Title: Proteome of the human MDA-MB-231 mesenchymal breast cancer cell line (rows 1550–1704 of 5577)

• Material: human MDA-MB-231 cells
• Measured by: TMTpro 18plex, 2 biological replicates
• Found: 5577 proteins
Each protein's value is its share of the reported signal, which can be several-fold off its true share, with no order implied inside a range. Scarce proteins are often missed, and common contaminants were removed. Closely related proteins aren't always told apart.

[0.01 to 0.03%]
{"Gene": "AASDHPPT", "Accession": "Q9NRN7", "Name": "L-aminoadipate-semialdehyde dehydrogenase-phosphopantetheinyl transferase"}
{"Gene": "AK2", "Accession": "P54819", "Name": "Adenylate kinase 2, mitochondrial"}
{"Gene": "AKAP8L", "Accession": "Q9ULX6", "Name": "A-kinase anchor protein 8-like"}
{"Gene": "AKAP9", "Accession": "Q99996", "Name": "A-kinase anchor protein 9"}
{"Gene": "ALDH6A1", "Accession": "Q02252", "Name": "Methylmalonate-semialdehyde/malonate-semialdehyde dehydrogenase [acylating], mitochondrial"}
{"Gene": "ANAPC1", "Accession": "Q9H1A4", "Name": "Anaphase-promoting complex subunit 1"}
{"Gene": "ANAPC7", "Accession": "Q9UJX3", "Name": "Anaphase-promoting complex subunit 7"}
{"Gene": "ARHGAP17", "Accession": "Q68EM7", "Name": "Rho GTPase-activating protein 17"}
{"Gene": "ARHGDIA", "Accession": "P52565", "Name": "Rho GDP-dissociation inhibitor 1"}
{"Gene": "ARPC4", "Accession": "P59998", "Name": "Actin-related protein 2/3 complex subunit 4"}
{"Gene": "ARPC5", "Accession": "O15511", "Name": "Actin-related protein 2/3 complex subunit 5"}
{"Gene": "ATP6V1A", "Accession": "P38606", "Name": "V-type proton ATPase catalytic subunit A"}
{"Gene": "BCAT1", "Accession": "P54687", "Name": "Branched-chain-amino-acid aminotransferase, cytosolic"}
{"Gene": "CASK", "Accession": "O14936", "Name": "Peripheral plasma membrane protein CASK"}
{"Gene": "CBR1", "Accession": "P16152", "Name": "Carbonyl reductase [NADPH] 1"}
{"Gene": "CC2D1A", "Accession": "Q6P1N0", "Name": "Coiled-coil and C2 domain-containing protein 1A"}
{"Gene": "CDK5RAP3", "Accession": "Q96JB5", "Name": "CDK5 regulatory subunit-associated protein 3"}
{"Gene": "CDK7", "Accession": "P50613", "Name": "Cyclin-dependent kinase 7"}
{"Gene": "CDKN2AIP", "Accession": "Q9NXV6", "Name": "CDKN2A-interacting protein"}
{"Gene": "CHD3", "Accession": "Q12873", "Name": "Chromodomain-helicase-DNA-binding protein 3"}
{"Gene": "CHMP4B", "Accession": "Q9H444", "Name": "Charged multivesicular body protein 4b"}
{"Gene": "CHP1", "Accession": "Q99653", "Name": "Calcineurin B homologous protein 1"}
{"Gene": "CIAO1", "Accession": "O76071", "Name": "Probable cytosolic iron-sulfur protein assembly protein CIAO1"}
{"Gene": "CISD2", "Accession": "Q8N5K1", "Name": "CDGSH iron-sulfur domain-containing protein 2"}
{"Gene": "CKB", "Accession": "P12277", "Name": "Creatine kinase B-type"}
{"Gene": "COL12A1", "Accession": "Q99715", "Name": "Collagen alpha-1(XII) chain"}
{"Gene": "CTCF", "Accession": "P49711", "Name": "Transcriptional repressor CTCF"}
{"Gene": "CYRIB", "Accession": "Q9NUQ9", "Name": "CYFIP-related Rac1 interactor B"}
{"Gene": "DDX31", "Accession": "Q9H8H2", "Name": "ATP-dependent DNA helicase DDX31"}
{"Gene": "DDX49", "Accession": "Q9Y6V7", "Name": "Probable ATP-dependent RNA helicase DDX49"}
{"Gene": "DHFR", "Accession": "P00374", "Name": "Dihydrofolate reductase"}
{"Gene": "DNAAF10", "Accession": "Q96MX6", "Name": "Dynein axonemal assembly factor 10"}
{"Gene": "DUT", "Accession": "P33316", "Name": "Deoxyuridine 5'-triphosphate nucleotidohydrolase, mitochondrial"}
{"Gene": "ECHDC1", "Accession": "Q9NTX5", "Name": "Ethylmalonyl-CoA decarboxylase"}
{"Gene": "EHBP1", "Accession": "Q8NDI1", "Name": "EH domain-binding protein 1"}
{"Gene": "EIF3G", "Accession": "O75821", "Name": "Eukaryotic translation initiation factor 3 subunit G"}
{"Gene": "FANCI", "Accession": "Q9NVI1", "Name": "Fanconi anemia group I protein"}
{"Gene": "FASTKD5", "Accession": "Q7L8L6", "Name": "FAST kinase domain-containing protein 5, mitochondrial"}
{"Gene": "FBXL18", "Accession": "Q96ME1", "Name": "F-box/LRR-repeat protein 18"}
{"Gene": "FDPS", "Accession": "P14324", "Name": "Farnesyl pyrophosphate synthase"}
{"Gene": "FOSL1", "Accession": "P15407", "Name": "Fos-related antigen 1"}
{"Gene": "GABARAPL2", "Accession": "P60520", "Name": "Gamma-aminobutyric acid receptor-associated protein-like 2"}
{"Gene": "GAK", "Accession": "O14976", "Name": "Cyclin-G-associated kinase"}
{"Gene": "GALNT2", "Accession": "Q10471", "Name": "Polypeptide N-acetylgalactosaminyltransferase 2"}
{"Gene": "GATAD2A", "Accession": "Q86YP4", "Name": "Transcriptional repressor p66-alpha"}
{"Gene": "GFUS", "Accession": "Q13630", "Name": "GDP-L-fucose synthase"}
{"Gene": "GNL1", "Accession": "P36915", "Name": "Guanine nucleotide-binding protein-like 1"}
{"Gene": "GRPEL1", "Accession": "Q9HAV7", "Name": "GrpE protein homolog 1, mitochondrial"}
{"Gene": "GSDME", "Accession": "O60443", "Name": "Gasdermin-E"}
{"Gene": "HACD3", "Accession": "Q9P035", "Name": "Very-long-chain (3R)-3-hydroxyacyl-CoA dehydratase 3"}
{"Gene": "HDAC1", "Accession": "Q13547", "Name": "Histone deacetylase 1"}
{"Gene": "HDAC2", "Accession": "Q92769", "Name": "Histone deacetylase 2"}
{"Gene": "HMGN1", "Accession": "P05114", "Name": "Non-histone chromosomal protein HMG-14"}
{"Gene": "KLC1", "Accession": "Q07866", "Name": "Kinesin light chain 1"}
{"Gene": "KPNA3", "Accession": "O00505", "Name": "Importin subunit alpha-4"}
{"Gene": "LASP1", "Accession": "Q14847", "Name": "LIM and SH3 domain protein 1"}
{"Gene": "LEMD3", "Accession": "Q9Y2U8", "Name": "Inner nuclear membrane protein Man1"}
{"Gene": "LGALS3", "Accession": "P17931", "Name": "Galectin-3"}
{"Gene": "LUC7L2", "Accession": "Q9Y383", "Name": "Putative RNA-binding protein Luc7-like 2"}
{"Gene": "LUC7L3", "Accession": "O95232", "Name": "Luc7-like protein 3"}
{"Gene": "MAGED2", "Accession": "Q9UNF1", "Name": "Melanoma-associated antigen D2"}
{"Gene": "MAP7D3", "Accession": "Q8IWC1", "Name": "MAP7 domain-containing protein 3"}
{"Gene": "MARCKS", "Accession": "P29966", "Name": "Myristoylated alanine-rich C-kinase substrate"}
{"Gene": "MAVS", "Accession": "Q7Z434", "Name": "Mitochondrial antiviral-signaling protein"}
{"Gene": "MDC1", "Accession": "Q14676", "Name": "Mediator of DNA damage checkpoint protein 1"}
{"Gene": "MED17", "Accession": "Q9NVC6", "Name": "Mediator of RNA polymerase II transcription subunit 17"}
{"Gene": "MED24", "Accession": "O75448", "Name": "Mediator of RNA polymerase II transcription subunit 24"}
{"Gene": "METTL13", "Accession": "Q8N6R0", "Name": "eEF1A lysine and N-terminal methyltransferase"}
{"Gene": "METTL3", "Accession": "Q86U44", "Name": "N(6)-adenosine-methyltransferase catalytic subunit METTL3"}
{"Gene": "MGA", "Accession": "Q8IWI9", "Name": "MAX gene-associated protein"}
{"Gene": "MPHOSPH10", "Accession": "O00566", "Name": "U3 small nucleolar ribonucleoprotein protein MPP10"}
{"Gene": "MRPL15", "Accession": "Q9P015", "Name": "Large ribosomal subunit protein uL15m"}
{"Gene": "MT-CO2", "Accession": "P00403", "Name": "Cytochrome c oxidase subunit 2"}
{"Gene": "MTCH2", "Accession": "Q9Y6C9", "Name": "Mitochondrial carrier homolog 2"}
{"Gene": "MTIF2", "Accession": "P46199", "Name": "Translation initiation factor IF-2, mitochondrial"}
{"Gene": "MTPN", "Accession": "P58546", "Name": "Myotrophin"}
{"Gene": "MYEF2", "Accession": "Q9P2K5", "Name": "Myelin expression factor 2"}
{"Gene": "MYH14", "Accession": "Q7Z406", "Name": "Myosin-14"}
{"Gene": "MYO1E", "Accession": "Q12965", "Name": "Unconventional myosin-Ie"}
{"Gene": "NAE1", "Accession": "Q13564", "Name": "NEDD8-activating enzyme E1 regulatory subunit"}
{"Gene": "NCAPG2", "Accession": "Q86XI2", "Name": "Condensin-2 complex subunit G2"}
{"Gene": "NDC80", "Accession": "O14777", "Name": "Kinetochore protein NDC80 homolog"}
{"Gene": "NDRG3", "Accession": "Q9UGV2", "Name": "Protein NDRG3"}
{"Gene": "NDUFV2", "Accession": "P19404", "Name": "NADH dehydrogenase [ubiquinone] flavoprotein 2, mitochondrial"}
{"Gene": "NEK9", "Accession": "Q8TD19", "Name": "Serine/threonine-protein kinase Nek9"}
{"Gene": "NUP37", "Accession": "Q8NFH4", "Name": "Nucleoporin Nup37"}
{"Gene": "OGFOD1", "Accession": "Q8N543", "Name": "Prolyl 3-hydroxylase OGFOD1"}
{"Gene": "OPTN", "Accession": "Q96CV9", "Name": "Optineurin"}
{"Gene": "PDCD4", "Accession": "Q53EL6", "Name": "Programmed cell death protein 4"}
{"Gene": "PELO", "Accession": "Q9BRX2", "Name": "Protein pelota homolog"}
{"Gene": "PELP1", "Accession": "Q8IZL8", "Name": "Proline-, glutamic acid- and leucine-rich protein 1"}
{"Gene": "PHAX", "Accession": "Q9H814", "Name": "Phosphorylated adapter RNA export protein"}
{"Gene": "PLS1", "Accession": "Q14651", "Name": "Plastin-1"}
{"Gene": "PM20D2", "Accession": "Q8IYS1", "Name": "Xaa-Arg dipeptidase"}
{"Gene": "PML", "Accession": "P29590", "Name": "Protein PML"}
{"Gene": "PMPCA", "Accession": "Q10713", "Name": "Mitochondrial-processing peptidase subunit alpha"}
{"Gene": "POLA1", "Accession": "P09884", "Name": "DNA polymerase alpha catalytic subunit"}
{"Gene": "POLR1E", "Accession": "Q9GZS1", "Name": "DNA-directed RNA polymerase I subunit RPA49"}
{"Gene": "POP1", "Accession": "Q99575", "Name": "Ribonucleases P/MRP protein subunit POP1"}
{"Gene": "PPA2", "Accession": "Q9H2U2", "Name": "Inorganic pyrophosphatase 2, mitochondrial"}
{"Gene": "PPP2R1B", "Accession": "P30154", "Name": "Serine/threonine-protein phosphatase 2A 65 kDa regulatory subunit A beta isoform"}
{"Gene": "PPP4R2", "Accession": "Q9NY27", "Name": "Serine/threonine-protein phosphatase 4 regulatory subunit 2"}
{"Gene": "PRKAG1", "Accession": "P54619", "Name": "5'-AMP-activated protein kinase subunit gamma-1"}
{"Gene": "PSMA2", "Accession": "P25787", "Name": "Proteasome subunit alpha type-2"}
{"Gene": "PSMG2", "Accession": "Q969U7", "Name": "Proteasome assembly chaperone 2"}
{"Gene": "PTGES2", "Accession": "Q9H7Z7", "Name": "Prostaglandin E synthase 2"}
{"Gene": "PTPN2", "Accession": "P17706", "Name": "Tyrosine-protein phosphatase non-receptor type 2"}
{"Gene": "PURA", "Accession": "Q00577", "Name": "Transcriptional activator protein Pur-alpha"}
{"Gene": "RABGGTA", "Accession": "Q92696", "Name": "Geranylgeranyl transferase type-2 subunit alpha"}
{"Gene": "RAC1", "Accession": "P63000", "Name": "Ras-related C3 botulinum toxin substrate 1"}
{"Gene": "RAD23B", "Accession": "P54727", "Name": "UV excision repair protein RAD23 homolog B"}
{"Gene": "RAI14", "Accession": "Q9P0K7", "Name": "Ankycorbin"}
{"Gene": "RCN1", "Accession": "Q15293", "Name": "Reticulocalbin-1"}
{"Gene": "RFC3", "Accession": "P40938", "Name": "Replication factor C subunit 3"}
{"Gene": "RNGTT", "Accession": "O60942", "Name": "mRNA-capping enzyme"}
{"Gene": "RNMT", "Accession": "O43148", "Name": "mRNA cap guanine-N(7) methyltransferase"}
{"Gene": "RRS1", "Accession": "Q15050", "Name": "Ribosome biogenesis regulatory protein homolog"}
{"Gene": "SARS2", "Accession": "Q9NP81", "Name": "Serine--tRNA ligase, mitochondrial"}
{"Gene": "SDHA", "Accession": "P31040", "Name": "Succinate dehydrogenase [ubiquinone] flavoprotein subunit, mitochondrial"}
{"Gene": "SEC23A", "Accession": "Q15436", "Name": "Protein transport protein Sec23A"}
{"Gene": "SEMA7A", "Accession": "O75326", "Name": "Semaphorin-7A"}
{"Gene": "SERPINB6", "Accession": "P35237", "Name": "Serpin B6"}
{"Gene": "SF3A2", "Accession": "Q15428", "Name": "Splicing factor 3A subunit 2"}
{"Gene": "SHOC2", "Accession": "Q9UQ13", "Name": "Leucine-rich repeat protein SHOC-2"}
{"Gene": "SIX2", "Accession": "Q9NPC8", "Name": "Homeobox protein SIX2"}
{"Gene": "SKIC3", "Accession": "Q6PGP7", "Name": "Superkiller complex protein 3"}
{"Gene": "SMC6", "Accession": "Q96SB8", "Name": "Structural maintenance of chromosomes protein 6"}
{"Gene": "SNRPD2", "Accession": "P62316", "Name": "Small nuclear ribonucleoprotein Sm D2"}
{"Gene": "SNRPD3", "Accession": "P62318", "Name": "Small nuclear ribonucleoprotein Sm D3"}
{"Gene": "SNX2", "Accession": "O60749", "Name": "Sorting nexin-2"}
{"Gene": "SNX6", "Accession": "Q9UNH7", "Name": "Sorting nexin-6"}
{"Gene": "SPDL1", "Accession": "Q96EA4", "Name": "Protein Spindly"}
{"Gene": "SRGAP2", "Accession": "O75044", "Name": "SLIT-ROBO Rho GTPase-activating protein 2"}
{"Gene": "SRRM1", "Accession": "Q8IYB3", "Name": "Serine/arginine repetitive matrix protein 1"}
{"Gene": "SRSF9", "Accession": "Q13242", "Name": "Serine/arginine-rich splicing factor 9"}
{"Gene": "STRBP", "Accession": "Q96SI9", "Name": "Spermatid perinuclear RNA-binding protein"}
{"Gene": "SUGT1", "Accession": "Q9Y2Z0", "Name": "Protein SGT1 homolog"}
{"Gene": "TBC1D9B", "Accession": "Q66K14", "Name": "TBC1 domain family member 9B"}
{"Gene": "THBS1", "Accession": "P07996", "Name": "Thrombospondin-1"}
{"Gene": "THOP1", "Accession": "P52888", "Name": "Thimet oligopeptidase"}
{"Gene": "THUMPD1", "Accession": "Q9NXG2", "Name": "THUMP domain-containing protein 1"}
{"Gene": "TM9SF3", "Accession": "Q9HD45", "Name": "Transmembrane 9 superfamily member 3"}
{"Gene": "TPD52", "Accession": "P55327", "Name": "Tumor protein D52"}
{"Gene": "TRMT1L", "Accession": "Q7Z2T5", "Name": "tRNA (guanine(27)-N(2))-dimethyltransferase"}
{"Gene": "TTC1", "Accession": "Q99614", "Name": "Tetratricopeptide repeat protein 1"}
{"Gene": "UACA", "Accession": "Q9BZF9", "Name": "Uveal autoantigen with coiled-coil domains and ankyrin repeats"}
{"Gene": "UNC13B", "Accession": "O14795", "Name": "Protein unc-13 homolog B"}
{"Gene": "UQCRFS1", "Accession": "P47985", "Name": "Cytochrome b-c1 complex subunit Rieske, mitochondrial"}
{"Gene": "WDR46", "Accession": "O15213", "Name": "WD repeat-containing protein 46"}
{"Gene": "WNK1", "Accession": "Q9H4A3", "Name": "Serine/threonine-protein kinase WNK1"}
{"Gene": "XPNPEP1", "Accession": "Q9NQW7", "Name": "Xaa-Pro aminopeptidase 1"}
{"Gene": "YME1L1", "Accession": "Q96TA2", "Name": "ATP-dependent zinc metalloprotease YME1L1"}
{"Gene": "ZNF280C", "Accession": "Q8ND82", "Name": "Zinc finger protein 280C"}
{"Gene": "ZPR1", "Accession": "O75312", "Name": "Zinc finger protein ZPR1"}
{"Gene": "ZW10", "Accession": "O43264", "Name": "Centromere/kinetochore protein zw10 homolog"}